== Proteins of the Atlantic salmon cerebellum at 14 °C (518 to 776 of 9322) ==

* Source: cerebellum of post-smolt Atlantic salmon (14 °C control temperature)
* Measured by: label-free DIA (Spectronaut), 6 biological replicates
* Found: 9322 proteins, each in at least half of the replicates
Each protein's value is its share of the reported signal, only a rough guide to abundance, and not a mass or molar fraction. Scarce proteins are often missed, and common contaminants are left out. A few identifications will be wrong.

Nicotinamide phosphoribosyltransferase (LOC106609207): 0.024%; Lamin-B1 (lmnb1): 0.024%; Radixin-like isoform X1 (LOC106575324): 0.024%; inorganic diphosphatase (IPYR): 0.024%; Synapsin-2 isoform X1 (LOC100136520): 0.024%; 26S protease regulatory subunit S10B (PRS10): 0.024%; 26S protease regulatory subunit 6A isoform X1 (prs6a): 0.024%; Adenylyl cyclase-associated protein 2 isoform X1 (cap2): 0.024%; Protein SET (LOC106579971): 0.024%; Paraspeckle component 1 (PSPC1): 0.024%; Apolipoprotein A-I isoform X1 (LOC100136573): 0.024%; Proteasome inhibitor PI31 subunit (psmf1): 0.024%; proton-translocating NAD(P)(+) transhydrogenase (LOC106568155): 0.024%; Methylglutaconyl-CoA hydratase, mitochondrial (auh): 0.024%; Neural cell adhesion molecule L1.1-like (LOC106572978): 0.024%; Mitochondrial glutamate carrier 1-like (LOC106590745): 0.024%; Far upstream element-binding protein 2-like isoform X1 (LOC106592110): 0.024%; 40S ribosomal protein S18 (RPS18): 0.023%; Polypyrimidine tract-binding protein 2-like (LOC106568896): 0.023%; Pyruvate carboxylase (LOC106563498): 0.023%.
Actin-related protein 2/3 complex subunit 5 (ARP5L): 0.023%; dynamin GTPase (LOC106569416): 0.023%; Complement C3 (LOC106595495): 0.023%; Scaffold attachment factor B2-like isoform X1 (LOC106613692): 0.023%; V-type proton ATPase subunit H-like (LOC106595987): 0.023%; Synaptic vesicle glycoprotein 2A-like isoform X1 (LOC106581810): 0.023%; T-complex protein 1 subunit epsilon (TCPE): 0.023%; Methionine aminopeptidase 2 (LOC100194705): 0.023%, detected in 3 of 6; Cellular retinoic acid-binding protein 1-like protein (crabp): 0.023%; Apoptosis-inducing factor 1, mitochondrial isoform X1 (aifm1): 0.023%; NADH dehydrogenase [ubiquinone] 1 alpha subcomplex subunit 8 (NDUA8): 0.023%; Glial fibrillary acidic protein-like (LOC106585555): 0.023%; Protein disulfide-isomerase (p4hb): 0.023%; Protein NDRG3-like isoform X1 (LOC106566479): 0.023%; YjeF N-terminal domain-containing protein 3 (yjefn3): 0.023%; calcium/calmodulin-dependent protein kinase (LOC106577507): 0.023%; Heterogeneous nuclear ribonucleoprotein A0 (LOC100136535): 0.023%; Uncharacterized protein (LOC106585045): 0.023%; Glucose-6-phosphate 1-dehydrogenase (g6pd): 0.023%; Eukaryotic translation initiation factor 2 subunit 1 (LOC106571672): 0.023%.
Elongation factor 1-gamma (EF1G): 0.023%; Nucleolysin TIA-1 isoform p40-like isoform X3 (LOC106568058): 0.022%; EF-hand domain-containing protein 1 (EFHD1): 0.022%; 60S acidic ribosomal protein P0 (RLA0): 0.022%; T-complex protein 1 subunit delta (TCPD): 0.022%; Alpha/beta hydrolase domain-containing protein 11 (abhd11): 0.022%; Sodium/potassium-transporting ATPase subunit beta (LOC106604437): 0.022%; Guanine nucleotide-binding protein G(I)/G(S)/G(T) subunit beta-2-like (LOC106567879): 0.022%; Serine/arginine-rich splicing factor 5-like isoform X1 (LOC106571090): 0.022%; Calreticulin (LOC106599148): 0.022%; Basal cell adhesion molecule-like isoform X1 (LOC106605682): 0.022%; cAMP-dependent protein kinase type I-alpha regulatory subunit-like isoform X1 (LOC106606198): 0.022%; Cytochrome c1, heme protein, mitochondrial-like (LOC106582630): 0.022%; Heterogeneous nuclear ribonucleoprotein U-like (LOC106571586): 0.022%; Heterogeneous nuclear ribonucleoprotein H-like isoform X1 (LOC106603917): 0.022%; Cytochrome b-c1 complex subunit 2, mitochondrial-like (LOC106609984): 0.022%; Neurofilament medium polypeptide (NFM): 0.022%; Parvalbumin (LOC106564386): 0.022%; 45 kDa calcium-binding protein (LOC106572562): 0.022%; Guanine nucleotide-binding protein G(I) subunit alpha-2-like (LOC106583193): 0.022%.
Small ubiquitin-related modifier (LOC106562996): 0.022%; Dihydrolipoamide acetyltransferase component of pyruvate dehydrogenase complex (pdhx): 0.022%; Synaptic vesicle glycoprotein 2B-like isoform X1 (LOC106573622): 0.022%; GTPase KRas isoform X1 (rask): 0.022%; Tubulin alpha chain (LOC106572602): 0.022%; Neuronal membrane glycoprotein M6-a isoform X1 (LOC106602380): 0.022%; Nuclear receptor coactivator 5 isoform X1 (ncoa5): 0.022%; Coiled-coil-helix-coiled-coil-helix domain-containing protein 3, mitochondrial (CHCH3): 0.022%; TAR DNA-binding protein 43 (tardbp): 0.022%; NADH dehydrogenase [ubiquinone] iron-sulfur protein 8, mitochondrial (LOC106602580): 0.022%; Myelin basic protein (LOC106569776): 0.022%; Calcium-transporting ATPase (LOC106566233): 0.021%; Adenosylhomocysteinase (LOC106609228): 0.021%; Cell surface glycoprotein MUC18-like isoform X1 (LOC106567672): 0.021%; Proteasome subunit alpha type (LOC106595599): 0.021%; Guanine nucleotide-binding protein G(I)/G(S)/G(T) subunit beta-1-like (LOC106565997): 0.021%; V-type proton ATPase subunit a (LOC106584979): 0.021%; Glutaredoxin-3 (glrx3): 0.021%; Transketolase-like protein 2 (LOC100380727): 0.021%; Purine nucleoside phosphorylase (LOC106610326): 0.021%.
LOC106589465: 0.021%; Ras-related protein Rab-3 (LOC106568946): 0.021%; Malic enzyme (me2): 0.021%; Titin-like (LOC106571012): 0.021%; U4/U6.U5 tri-snRNP-associated protein 1-like (LOC106603146): 0.021%; AP complex subunit beta (LOC106584973): 0.021%; Calcium-binding mitochondrial carrier protein Aralar1-like isoform X1 (LOC106586223): 0.021%; Tropomyosin beta chain isoform X2 (LOC106571564): 0.021%; 26S proteasome non-ATPase regulatory subunit 14 (PSDE): 0.021%; Heme-binding protein 2 (HEBP2): 0.021%; ATP-citrate synthase (LOC106601015): 0.021%; ATP synthase F(0) complex subunit 8 (mt-atp8): 0.021%; 14-3-3 protein beta/alpha-A-like (LOC106591438): 0.021%; 26S protease regulatory subunit 8 (LOC106579096): 0.021%; Small ribosomal subunit protein uS2 (rpsa): 0.021%; Heterogeneous nuclear ribonucleoprotein A1-like isoform X1 (LOC106565459): 0.02%; Sodium/potassium-transporting ATPase subunit beta (atp1b3): 0.02%; Phytanoyl-CoA hydroxylase-interacting protein-like isoform X1 (LOC106607719): 0.02%; Heat shock 70 kDa protein 4L-like isoform X1 (LOC106610995): 0.02%; Far upstream element-binding protein 1 isoform X1 (fubp1): 0.02%.
Hepatoma-derived growth factor-related protein 3-like (LOC106562677): 0.02%; Septin (LOC106560914): 0.02%; Coronin (cor1c): 0.02%; non-specific serine/threonine protein kinase (LOC106600551): 0.02%; NADH dehydrogenase [ubiquinone] iron-sulfur protein 4, mitochondrial (ndufs4): 0.02%; Alpha-synuclein-like isoform X1 (LOC106568457): 0.02%; RNA-binding protein 45-like (LOC106582466): 0.02%; inositol-polyphosphate 5-phosphatase (LOC106605012): 0.02%; Galectin (LOC106577312): 0.02%; Platelet-activating factor acetylhydrolase IB subunit gamma-like isoform X1 (LOC106578751): 0.02%; Protein lin-7 homolog (LIN7C): 0.02%; Dihydrolipoyllysine-residue succinyltransferase component of 2-oxoglutarate dehydrogenase complex, mitochondrial (LOC106571041): 0.02%; Transgelin-3-like (LOC106563606): 0.02%; Deoxynucleoside triphosphate triphosphohydrolase SAMHD1 (samhd1): 0.02%; Vesicle-associated membrane protein 1-like (LOC106574196): 0.02%; Gelsolin (LOC106563231): 0.02%; Mannose-6-phosphate isomerase (LOC106560745): 0.02%; Proteasome subunit beta (PSB6): 0.02%; Drebrin-like protein isoform X1 (LOC106579831): 0.02%; Synaptotagmin (LOC106582708): 0.02%.
Mitochondrial glutamate carrier 1-like (LOC106584782): 0.02%; Tropomodulin-3 (TMOD3): 0.019%; DNA-(apurinic or apyrimidinic site) lyase (LOC106567588): 0.019%; Alpha-adducin-like isoform X1 (LOC106561289): 0.019%; Lupus La protein homolog B (LAB): 0.019%; Uncharacterized protein LOC106577281 (LOC106577281): 0.019%; Liprin-alpha-3-like isoform X1 (LOC106579176): 0.019%; C-terminal-binding protein 1 isoform X1 (ctbp1): 0.019%; ATP-dependent RNA helicase (LOC106568752): 0.019%; Myosin-9-like isoform X1 (LOC106601336): 0.019%; Isocitrate dehydrogenase (LOC106582376): 0.019%; 26S protease regulatory subunit 6B (PRS6B): 0.019%; 40S ribosomal protein S25 (rps25): 0.019%; Parvalbumin (LOC106607439): 0.019%; Histone-binding protein RBBP7 isoform X1 (rbbp7): 0.019%; ELAV-like protein (LOC106593504): 0.019%; Grancalcin (GRAN): 0.019%; Heterogeneous nuclear ribonucleoprotein U-like protein 1 isoform X1 (LOC106603088): 0.019%; Wiskott-Aldrich syndrome protein family member (LOC106563679): 0.019%; Spectrin beta chain (LOC100380625): 0.019%.
Zona pellucida sperm-binding protein 4-like (LOC106570151): 0.019%; protein-tyrosine-phosphatase (LOC106584549): 0.019%; Ubiquitin carboxyl-terminal hydrolase (LOC106600434): 0.019%; Serine/threonine-protein phosphatase (LOC106603034): 0.019%; Arp2/3 complex 34 kDa subunit (LOC106575630): 0.019%; Cathepsin K (CATK): 0.019%, detected in 3 of 6; Acidic leucine-rich nuclear phosphoprotein 32 family member (LOC106610273): 0.019%; 26S protease regulatory subunit 4 (psmc1): 0.019%; Toll-interacting protein (tollip): 0.019%; Heat shock protein HSP 90-alpha-like (LOC106608136): 0.019%; Synaptogyrin (LOC106600879): 0.019%; EF-hand domain-containing protein D2 (EFHD2): 0.019%; GMP reductase (LOC106608854): 0.019%; Sorting nexin-12 isoform X1 (snx12): 0.019%; Neuroplastin isoform X1 (nptn): 0.019%; Aryl hydrocarbon receptor nuclear translocator 2 isoform X1 (arnt2): 0.019%; T-complex protein 11-like protein 1 isoform X1 (tcp11l1): 0.019%; Rho GTPase-activating protein 1-like (LOC106561960): 0.018%; Spectrin beta chain (LOC106565001): 0.018%; High mobility group protein B1 isoform X1 (hmgb1): 0.018%.
Cytoplasmic aconitate hydratase (IREB1): 0.018%; Purkinje cell protein 4-like isoform X1 (LOC106567919): 0.018%; Calcium-binding mitochondrial carrier protein Aralar2-like (LOC106570470): 0.018%; Sodium/potassium-transporting ATPase subunit beta (LOC106580667): 0.018%; Gamma-soluble NSF attachment protein-like isoform X1 (LOC106579642): 0.018%; Rho guanine nucleotide exchange factor 9 (LOC106612186): 0.018%; PRA1 family protein (PRAF3): 0.018%; Eukaryotic initiation factor 4A-III (eif4a3): 0.018%; Ras-related protein Rab-14 (LOC106563285): 0.018%; Keratin, type I cytoskeletal 18-like isoform X1 (LOC106566972): 0.018%; Proteasome subunit alpha type (PSA1): 0.018%; Serine/arginine-rich splicing factor 2 isoform X1 (SFRS2): 0.018%; NADH-ubiquinone oxidoreductase 75 kDa subunit, mitochondrial (LOC106575725): 0.018%; Microtubule-associated protein (TAU): 0.018%; Transcription factor BTF3 (LOC106569747): 0.018%; Branched-chain-amino-acid aminotransferase (BCAT1): 0.018%; Phosphate carrier protein, mitochondrial (LOC106573070): 0.018%; Cytoplasmic dynein 1 heavy chain 1 isoform X2 (dync1h1): 0.018%; Sorting and assembly machinery component 50 homolog A isoform X1 (LOC106584661): 0.018%; CUGBP Elav-like family member 2 isoform X1 (LOC106561659): 0.018%.
60S ribosomal protein L12 (rpl12): 0.018%; Dihydrolipoamide acetyltransferase component of pyruvate dehydrogenase complex (LOC106613594): 0.018%; Host cell factor 1-like (LOC106572922): 0.017%; Poly(RC)-binding protein 3 isoform X1 (LOC106581674): 0.017%; Microtubule-associated protein (LOC106600872): 0.017%; Thioredoxin-dependent peroxide reductase, mitochondrial (PRDX3): 0.017%; Septin (LOC106568816): 0.017%; Synaptotagmin (LOC106576317): 0.017%; Guanine nucleotide-binding protein G(I) subunit alpha-1-like (LOC106576428): 0.017%; Neural cell adhesion molecule L1-like protein isoform X1 (LOC100380675): 0.017%; Prostaglandin E synthase 3-like isoform X1 (LOC106571940): 0.017%; Glycerol-3-phosphate dehydrogenase (LOC106574437): 0.017%; Splicing factor, proline- and glutamine-rich-like isoform X1 (LOC106570021): 0.017%; 14-3-3 protein beta/alpha-like (LOC106598959): 0.017%; phosphopyruvate hydratase (LOC106565361): 0.017%; F-actin-capping protein subunit alpha (capza2): 0.017%; Tubulin alpha chain (TBA): 0.017%; Rab GDP dissociation inhibitor (LOC106567106): 0.017%; Complement component 1 Q subcomponent-binding protein, mitochondrial (C1QBP): 0.017%; Splicing factor U2AF subunit (u2af2): 0.017%.
Basigin isoform X1 (bsg): 0.017%; Keratin, type I cytoskeletal 18 (LOC106572756): 0.017%; ELAV-like protein (LOC106613894): 0.017%; Neurofilament light polypeptide-like isoform X1 (LOC106585566): 0.017%; Isocitrate dehydrogenase (LOC106567023): 0.017%; Activator of 90 kDa heat shock protein ATPase homolog 1 (AHSA1): 0.017%; Cell division control protein 42 homolog (LOC106565619): 0.017%; IgLON family member 5-like isoform X2 (LOC106582734): 0.017%; Protein NDRG4-like isoform X1 (LOC106560919): 0.017%; Dolichyl-diphosphooligosaccharide--protein glycosyltransferase subunit 1 (LOC106582927): 0.017%; Calcium/calmodulin-dependent protein kinase type 1 (KCC1A): 0.017%; A-kinase anchor protein 8-like isoform X1 (LOC106564086): 0.017%; CUGBP Elav-like family member 3-B isoform X1 (LOC106562123): 0.017%; Cytochrome c oxidase subunit 7A2, mitochondrial (LOC106607688): 0.017%; Hypoxanthine phosphoribosyltransferase (hprt1): 0.017%; 26S proteasome non-ATPase regulatory subunit 13 (LOC106592786): 0.017%; Elongation factor 1-delta (LOC100195912): 0.017%; Microtubule-associated protein 1 light chain 3 alpha (map1lc3a): 0.017%; Albumin 1 (alb1): 0.017%; Dynamin-1-like protein isoform X1 (dnm1l): 0.017%.
Epsin-1-like isoform X1 (LOC106570008): 0.017%; BTB/POZ domain-containing protein KCTD7 (LOC106603469): 0.017%; Ubiquitin carboxyl-terminal hydrolase (LOC106583425): 0.017%; Calreticulin (LOC106569608): 0.017%; NADH dehydrogenase [ubiquinone] iron-sulfur protein 2, mitochondrial (ndufs2): 0.017%; Myelin basic protein (LOC106588233): 0.017%; Heterogeneous nuclear ribonucleoprotein A/B-like isoform X2 (LOC106603926): 0.017%; 40S ribosomal protein S28 (RS28): 0.017%; Complex III subunit 9 (QCR9): 0.016%; Tenascin-R isoform X1 (tnr): 0.016%; Calcium-transporting ATPase (LOC106609905): 0.016%; DNA damage-binding protein 1 (DDB1): 0.016%; Lipocalin-like (LOC106590529): 0.016%; Propionyl-CoA carboxylase beta chain, mitochondrial-like (LOC106574468): 0.016%; Malic enzyme (LOC106586750): 0.016%; Monoglyceride lipase (MGLL): 0.016%; WD repeat-containing protein 7-like (LOC106572123): 0.016%; Cellular retinoic acid-binding protein 1 (RABP1): 0.016%; MAGUK p55 subfamily member 2-like isoform X1 (LOC106579259): 0.016%; Far upstream element-binding protein 3 (FUBP3): 0.016%.
Small nuclear ribonucleoprotein Sm D3 (SMD3): 0.016%; Heterogeneous nuclear ribonucleoprotein H isoform X1 (hnrh1): 0.016%; Gamma-aminobutyric acid receptor subunit alpha-6-like (LOC106567506): 0.016%; Cleavage and polyadenylation specificity factor subunit 5 (CPSF5): 0.016%; Paired box protein 7 (pax7): 0.016%; Ankyrin-3-like (LOC106577222): 0.016%; Uncharacterized protein C7orf57 homolog isoform X1 (LOC106581816): 0.016%; Mitogen-activated protein kinase (LOC106600714): 0.016%; SH3-containing GRB2-like protein 3-interacting protein 1 (LOC106583991): 0.016%; Phosphatidylethanolamine binding protein (pbp): 0.016%; Guanine nucleotide-binding protein G(O) subunit alpha isoform X2 (LOC106560843): 0.016%; Lissencephaly-1 homolog B (pafah1b1-2): 0.016%; Cytoplasmic FMR1-interacting protein (LOC100196502): 0.016%; Dihydropyrimidinase-related protein 4-like (LOC106577423): 0.016%; ELAV-like protein (LOC106574070): 0.016%; LSM7 homolog, U6 small nuclear RNA associated (LSM7): 0.016%; 14-3-3 protein gamma-2-like (LOC106612802): 0.016%; Non-specific lipid-transfer protein-like isoform X1 (LOC106584059): 0.016%; Aldose reductase (ALDR): 0.016%.